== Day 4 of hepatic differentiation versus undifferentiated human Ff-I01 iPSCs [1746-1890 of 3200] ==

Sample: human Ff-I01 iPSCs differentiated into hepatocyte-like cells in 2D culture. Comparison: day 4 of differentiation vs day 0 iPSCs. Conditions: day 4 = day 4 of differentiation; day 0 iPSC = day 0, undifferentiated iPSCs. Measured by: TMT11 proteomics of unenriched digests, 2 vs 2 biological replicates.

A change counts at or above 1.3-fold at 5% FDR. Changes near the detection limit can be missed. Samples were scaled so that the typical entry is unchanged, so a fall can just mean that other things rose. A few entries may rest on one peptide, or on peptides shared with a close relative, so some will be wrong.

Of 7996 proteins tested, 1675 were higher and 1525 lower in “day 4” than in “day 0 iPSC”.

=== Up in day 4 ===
- LONP2 (Lon protease homolog 2, peroxisomal) [Q86WA8] [2-fold, 2/2 agree, q=0.009]
- NFAT5 (Nuclear factor of activated T-cells 5) [O94916] [2-fold, 2/2 agree, q=0.02]
- CCDC93 (Coiled-coil domain-containing protein 93) [F8W9X7] [2-fold, 2/2 agree, q=0.006]
- AHNAK2 (Protein AHNAK2) [Q8IVF2] [2-fold, 2/2 agree, q=0.007]
- TPK1 (Thiamin pyrophosphokinase 1) [F8WCM7] [2-fold, 2/2 agree, q=0.01]
- VIL1 (Villin-1) [P09327] [2-fold, 2/2 agree, q=0.004]
- ZSCAN18 (Zinc finger and SCAN domain-containing protein 18) [Q8TBC5] [2-fold, 2/2 agree, q=0.01]
- NEK7 (Serine/threonine-protein kinase Nek7) [Q8TDX7] [2-fold, 2/2 agree, q=0.02]
- B4GAT1 (Beta-1,4-glucuronyltransferase 1) [O43505] [2-fold, 2/2 agree, q=0.03]
- PNMA8B (Paraneoplastic antigen-like protein 8B) [Q9ULN7] [2-fold, 2/2 agree, q=0.03]
- CD151 (CD151 antigen) [P48509] [2-fold, 2/2 agree, q=0.04]
- MAP1B (Microtubule-associated protein 1B) [P46821] [2-fold, 2/2 agree, q=0.004]
- TMEM263 (Transmembrane protein 263) [Q8WUH6] [2-fold, 2/2 agree, q=0.008]
- CEBPB (CCAAT/enhancer-binding protein beta) [P17676] [2-fold, 2/2 agree, q=0.01]
- ARL8B (ADP-ribosylation factor-like protein 8B) [Q9NVJ2] [2-fold, 2/2 agree, q=0.009]
- ENTPD6 (Ectonucleoside triphosphate diphosphohydrolase 6) [H0Y473] [2-fold, 2/2 agree, q=0.02]
- GPR89A (Golgi pH regulator A) [B7ZAQ6] [2-fold, 2/2 agree, q=0.006]
- MYO6 (Unconventional myosin-VI) [E7EW20] [2-fold, 2/2 agree, q=0.004]
- COL18A1 (Collagen alpha-1(XVIII) chain) [P39060] [2-fold, 2/2 agree, q=0.009]
- CARHSP1 (Calcium-regulated heat-stable protein 1) [Q9Y2V2] [2-fold, 2/2 agree, q=0.02]
- DNAJB14 (DnaJ homolog subfamily B member 14) [Q8TBM8] [2-fold, 2/2 agree, q=0.02]
- PPP1R18 (Phostensin) [Q6NYC8] [2-fold, 2/2 agree, q=0.004]
- FADS1 (Acyl-CoA (8-3)-desaturase) [O60427] [2-fold, 2/2 agree, q=0.004]
- STX5 (Syntaxin-5) [Q13190] [2-fold, 2/2 agree, q=0.004]
- MVB12A (Multivesicular body subunit 12A) [Q96EY5] [2-fold, 2/2 agree, q=0.009]
- TMED5 (Transmembrane emp24 domain-containing protein 5) [Q9Y3A6] [2-fold, 2/2 agree, q=0.02]
- LNPEP (Leucyl-cystinyl aminopeptidase) [Q9UIQ6] [2-fold, 2/2 agree, q=0.007]
- DIAPH2 (Protein diaphanous homolog 2) [A6NML8] [2-fold, 2/2 agree, q=0.008]
- RAB5IF (GEL complex subunit OPTI) [Q9BUV8] [2-fold, 2/2 agree, q=0.02]
- GPC6 (Glypican-6) [Q9Y625] [2-fold, 2/2 agree, q=0.007]
- ENDOD1 (Endonuclease domain-containing 1 protein) [O94919] [2-fold, 2/2 agree, q=0.04]
- COL22A1 (Collagen alpha-1(XXII) chain) [Q8NFW1] [2-fold, 2/2 agree, q=0.03]
- B3GAT3 (Galactosylgalactosylxylosylprotein 3-beta-glucuronosyltransferase 3) [O94766] [2-fold, 2/2 agree, q=0.008]
- HELZ2 (3'-5' exoribonuclease HELZ2) [Q9BYK8] [2-fold, 2/2 agree, q=0.03]
- SRPRB (Signal recognition particle receptor subunit beta) [Q9Y5M8] [2-fold, 2/2 agree, q=0.004]
- STX3 (Syntaxin-3) [Q13277] [2-fold, 2/2 agree, q=0.006]
- NAT14 (Probable N-acetyltransferase 14) [Q8WUY8] [2-fold, 2/2 agree, q=0.006]
- ZBTB34 (Zinc finger and BTB domain-containing protein 34) [Q8NCN2] [2-fold, 2/2 agree, q=0.01]
- EFS (Embryonal Fyn-associated substrate) [O43281] [2-fold, 2/2 agree, q=0.02]
- IDH1 (Isocitrate dehydrogenase [NADP] cytoplasmic) [O75874] [2-fold, 2/2 agree, q=0.005]
- SLC27A1 (Long-chain fatty acid transport protein 1) [Q6PCB7] [2-fold, 2/2 agree, q=0.006]
- LPCAT3 (Lysophospholipid acyltransferase 5) [Q6P1A2] [2-fold, 2/2 agree, q=0.01]
- LMAN2L (VIP36-like protein) [Q9H0V9] [2-fold, 2/2 agree, q=0.006]
- ZSCAN25 (Zinc finger and SCAN domain-containing protein 25) [Q6NSZ9] [2-fold, 2/2 agree, q=0.02]
- TMEM189 (Transmembrane protein 189) [Q5TGE2] [2-fold, 2/2 agree, q=0.03]
- CDC42EP1 (Cdc42 effector protein 1) [Q00587] [2-fold, 2/2 agree, q=0.02]
- LENG1 (Leukocyte receptor cluster member 1) [Q96BZ8] [2-fold, 2/2 agree, q=0.01]
- TMEM259 (Membralin) [Q4ZIN3] [2-fold, 2/2 agree, q=0.02]
- WDR44 (WD repeat-containing protein 44) [Q5JSH3] [2-fold, 2/2 agree, q=0.004]
- NKRF (NF-kappa-B-repressing factor) [O15226] [2-fold, 2/2 agree, q=0.007]
- ATP2B4 (Plasma membrane calcium-transporting ATPase 4) [P23634] [2-fold, 2/2 agree, q=0.006]
- ERLIN2 (Erlin-2) [O94905] [2-fold, 2/2 agree, q=0.007]
- NFKBIL1 (NF-kappa-B inhibitor-like protein 1) [Q5STV6] [1.9-fold, 2/2 agree, q=0.01]
- ABCF1 (ATP-binding cassette sub-family F member 1) [Q8NE71] [1.9-fold, 2/2 agree, q=0.006]
- RBMS2 (RNA-binding motif, single-stranded-interacting protein 2) [F8W1T6] [1.9-fold, 2/2 agree, q=0.008]
- MAN1A1 (Mannosyl-oligosaccharide 1,2-alpha-mannosidase IA) [P33908] [1.9-fold, 2/2 agree, q=0.01]
- ERGIC2 (Endoplasmic reticulum-Golgi intermediate compartment protein 2) [Q96RQ1] [1.9-fold, 2/2 agree, q=0.007]
- ALG9 (Alpha-1,2-mannosyltransferase ALG9) [Q9H6U8] [1.9-fold, 2/2 agree, q=0.009]
- EML3 (Echinoderm microtubule-associated protein-like 3) [B7WPE2] [1.9-fold, 2/2 agree, q=0.01]
- MINDY3 (Ubiquitin carboxyl-terminal hydrolase MINDY-3) [Q9H8M7] [1.9-fold, 2/2 agree, q=0.006]
- CCDC9 (Coiled-coil domain-containing protein 9) [Q9Y3X0] [1.9-fold, 2/2 agree, q=0.01]
- POMC (Pro-opiomelanocortin) [P01189] [1.9-fold, 2/2 agree, q=0.04]
- TMEM209 (Transmembrane protein 209) [Q96SK2] [1.9-fold, 2/2 agree, q=0.006]
- CIB1 (Calcium and integrin-binding protein 1) [Q99828] [1.9-fold, 2/2 agree, q=0.01]
- GRSF1 (G-rich sequence factor 1) [Q12849] [1.9-fold, 2/2 agree, q=0.004]
- PLOD1 (Procollagen-lysine,2-oxoglutarate 5-dioxygenase 1) [Q02809] [1.9-fold, 2/2 agree, q=0.01]
- KCTD21 (BTB/POZ domain-containing protein KCTD21) [E9PMS5] [1.9-fold, 2/2 agree, q=0.02]
- SEMA7A (Semaphorin-7A) [O75326] [1.9-fold, 2/2 agree, q=0.04]
- CLK3 (Dual specificity protein kinase CLK3) [P49761] [1.9-fold, 2/2 agree, q=0.009]
- ARMT1 (Damage-control phosphatase ARMT1) [Q9H993] [1.9-fold, 2/2 agree, q=0.006]
- STRN3 (Striatin-3) [Q13033] [1.9-fold, 2/2 agree, q=0.005]
- HSPB1 (Heat shock protein beta-1) [P04792] [1.9-fold, 2/2 agree, q=0.005]

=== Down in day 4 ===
- METTL3 (N(6)-adenosine-methyltransferase catalytic subunit METTL3) [Q86U44] [1.7-fold, 2/2 agree, q=0.01]
- ANAPC7 (Anaphase-promoting complex subunit 7) [Q9UJX3] [1.7-fold, 2/2 agree, q=0.01]
- TRIM25 (E3 ubiquitin/ISG15 ligase TRIM25) [Q14258] [1.7-fold, 2/2 agree, q=0.02]
- TONSL (Tonsoku-like protein) [Q96HA7] [1.7-fold, 2/2 agree, q=0.01]
- POLR3K (DNA-directed RNA polymerase III subunit RPC10) [Q9Y2Y1] [1.7-fold, 2/2 agree, q=0.03]
- NDUFA11 (NADH dehydrogenase [ubiquinone] 1 alpha subcomplex subunit 11) [Q86Y39] [1.7-fold, 2/2 agree, q=0.05]
- CXADR (Coxsackievirus and adenovirus receptor) [P78310] [1.7-fold, 2/2 agree, q=0.01]
- HIBCH (3-hydroxyisobutyryl-CoA hydrolase, mitochondrial) [Q6NVY1] [1.7-fold, 2/2 agree, q=0.01]
- SDSL (Serine dehydratase-like) [Q96GA7] [1.7-fold, 2/2 agree, q=0.02]
- GSTCD (Glutathione S-transferase C-terminal domain-containing protein) [Q8NEC7] [1.7-fold, 2/2 agree, q=0.02]
- TBRG4 (FAST kinase domain-containing protein 4) [Q969Z0] [1.7-fold, 2/2 agree, q=0.008]
- PARP1 (Poly [ADP-ribose] polymerase 1) [P09874] [1.7-fold, 2/2 agree, q=0.01]
- FHL1 (Four and a half LIM domains protein 1) [Q13642] [1.7-fold, 2/2 agree, q=0.008]
- NAA20 (N-alpha-acetyltransferase 20) [P61599] [1.7-fold, 2/2 agree, q=0.01]
- CHTF18 (Chromosome transmission fidelity protein 18 homolog) [Q8WVB6] [1.7-fold, 2/2 agree, q=0.01]
- LIN7C (Protein lin-7 homolog C) [Q9NUP9] [1.7-fold, 2/2 agree, q=0.009]
- KIF21A (Kinesin-like protein KIF21A) [F8WCP6] [1.7-fold, 2/2 agree, q=0.01]
- BCKDHA (2-oxoisovalerate dehydrogenase subunit alpha, mitochondrial) [P12694] [1.7-fold, 2/2 agree, q=0.02]
- TSN (Translin) [E9PGT1] [1.7-fold, 2/2 agree, q=0.009]
- CSTB (Cystatin-B) [P04080] [1.7-fold, 2/2 agree, q=0.009]
- LZTFL1 (Leucine zipper transcription factor-like protein 1) [Q9NQ48] [1.7-fold, 2/2 agree, q=0.01]
- CHEK2 (Serine/threonine-protein kinase Chk2) [O96017] [1.7-fold, 2/2 agree, q=0.01]
- SETD9 (SET domain-containing protein 9) [Q8NE22] [1.7-fold, 2/2 agree, q=0.03]
- MAT2A (S-adenosylmethionine synthase isoform type-2) [P31153] [1.7-fold, 2/2 agree, q=0.009]
- RABL2B (Rab-like protein 2B) [Q9UNT1] [1.7-fold, 2/2 agree, q=0.01]
- JADE1 (Protein Jade-1) [Q6IE81] [1.7-fold, 2/2 agree, q=0.02]
- IGF2BP3 (Insulin-like growth factor 2 mRNA-binding protein 3) [O00425] [1.7-fold, 2/2 agree, q=0.01]
- MAP4K3 (Mitogen-activated protein kinase kinase kinase kinase 3) [Q8IVH8] [1.7-fold, 2/2 agree, q=0.02]
- RAB4A (Ras-related protein Rab-4A) [P20338] [1.7-fold, 2/2 agree, q=0.01]
- SSRP1 (FACT complex subunit SSRP1) [Q08945] [1.7-fold, 2/2 agree, q=0.01]
- PLBD1 (Phospholipase B-like 1) [Q6P4A8] [1.7-fold, 2/2 agree, q=0.02]
- CDKN2AIPNL (CDKN2AIP N-terminal-like protein) [Q96HQ2] [1.7-fold, 2/2 agree, q=0.01]
- MYO5B (Unconventional myosin-Vb) [Q9ULV0] [1.7-fold, 2/2 agree, q=0.01]
- RCHY1 (RING finger and CHY zinc finger domain-containing protein 1) [Q96PM5] [1.7-fold, 2/2 agree, q=0.03]
- SORBS2 (Sorbin and SH3 domain-containing protein 2) [O94875] [1.7-fold, 2/2 agree, q=0.02]
- CNOT6 (CCR4-NOT transcription complex subunit 6) [Q9ULM6] [1.7-fold, 2/2 agree, q=0.04]
- HK1 (Hexokinase-1) [E7ENR4] [1.7-fold, 2/2 agree, q=0.008]
- AK4 (Adenylate kinase 4, mitochondrial) [P27144] [1.7-fold, 2/2 agree, q=0.02]
- FBXO30 (F-box only protein 30) [Q8TB52] [1.7-fold, 2/2 agree, q=0.01]
- CNNM2 (Metal transporter CNNM2) [Q9H8M5] [1.7-fold, 2/2 agree, q=0.03]
- NAP1L1 (Nucleosome assembly protein 1-like 1) [F8VY35] [1.7-fold, 2/2 agree, q=0.01]
- XPO7 (Exportin-7) [E9PEN8] [1.7-fold, 2/2 agree, q=0.008]
- RAVER2 (Ribonucleoprotein PTB-binding 2) [Q9HCJ3] [1.7-fold, 2/2 agree, q=0.02]
- FECH (Ferrochelatase, mitochondrial) [P22830] [1.7-fold, 2/2 agree, q=0.03]
- SMIM20 (Small integral membrane protein 20) [Q8N5G0] [1.7-fold, 2/2 agree, q=0.01]
- ATPAF1 (ATP synthase mitochondrial F1 complex assembly factor 1) [I3L448] [1.7-fold, 2/2 agree, q=0.03]
- VAV2 (Guanine nucleotide exchange factor VAV2) [P52735] [1.7-fold, 2/2 agree, q=0.01]
- CIZ1 (Cip1-interacting zinc finger protein) [H0Y5D5] [1.7-fold, 2/2 agree, q=0.03]
- SKIC2 (Superkiller complex protein 2) [Q15477] [1.7-fold, 2/2 agree, q=0.01]
- DGLUCY (D-glutamate cyclase, mitochondrial) [Q7Z3D6] [1.7-fold, 2/2 agree, q=0.03]
- HIBADH (3-hydroxyisobutyrate dehydrogenase, mitochondrial) [P31937] [1.7-fold, 2/2 agree, q=0.01]
- SLC25A21 (Mitochondrial 2-oxodicarboxylate carrier) [Q9BQT8] [1.7-fold, 2/2 agree, q=0.01]
- RNF31 (E3 ubiquitin-protein ligase RNF31) [Q96EP0] [1.7-fold, 2/2 agree, q=0.02]
- EIF2AK2 (Interferon-induced, double-stranded RNA-activated protein kinase) [P19525] [1.7-fold, 2/2 agree, q=0.01]
- SUPT16H (FACT complex subunit SPT16) [Q9Y5B9] [1.7-fold, 2/2 agree, q=0.009]
- WRAP53 (Telomerase Cajal body protein 1) [Q9BUR4] [1.6-fold, 2/2 agree, q=0.02]
- RAB34 (Ras-related protein Rab-34) [A8MYQ9] [1.6-fold, 2/2 agree, q=0.01]
- C9orf78 (Splicing factor C9orf78) [Q9NZ63] [1.6-fold, 2/2 agree, q=0.01]
- UBE4B (Ubiquitin conjugation factor E4 B) [O95155] [1.6-fold, 2/2 agree, q=0.009]
- DYNC1LI1 (Cytoplasmic dynein 1 light intermediate chain 1) [Q9Y6G9] [1.6-fold, 2/2 agree, q=0.008]
- LRRC8D (Volume-regulated anion channel subunit LRRC8D) [Q7L1W4] [1.6-fold, 2/2 agree, q=0.02]
- MND1 (Meiotic nuclear division protein 1 homolog) [Q9BWT6] [1.6-fold, 2/2 agree, q=0.05]
- C1QBP (Complement component 1 Q subcomponent-binding protein, mitochondrial) [Q07021] [1.6-fold, 2/2 agree, q=0.008]
- FASTKD1 (FAST kinase domain-containing protein 1, mitochondrial) [Q53R41] [1.6-fold, 2/2 agree, q=0.02]
- DLG5 (Disks large homolog 5) [Q8TDM6] [1.6-fold, 2/2 agree, q=0.02]
- KANSL1 (KAT8 regulatory NSL complex subunit 1) [Q7Z3B3] [1.6-fold, 2/2 agree, q=0.04]
- SMC4 (Structural maintenance of chromosomes protein 4) [Q9NTJ3] [1.6-fold, 2/2 agree, q=0.01]
- NFYC (Nuclear transcription factor Y subunit gamma) [Q13952] [1.6-fold, 2/2 agree, q=0.01]
- ALDH1A1 (Aldehyde dehydrogenase 1A1) [P00352] [1.6-fold, 2/2 agree, q=0.02]
- LAMB2 (Laminin subunit beta-2) [P55268] [1.6-fold, 2/2 agree, q=0.02]
- CCNT2 (Cyclin-T2) [O60583] [1.6-fold, 2/2 agree, q=0.02]
- STX10 (Syntaxin-10) [K7ELY2] [1.6-fold, 2/2 agree, q=0.03]
- PAN2 (PAN2-PAN3 deadenylation complex catalytic subunit PAN2) [Q504Q3] [1.6-fold, 2/2 agree, q=0.02]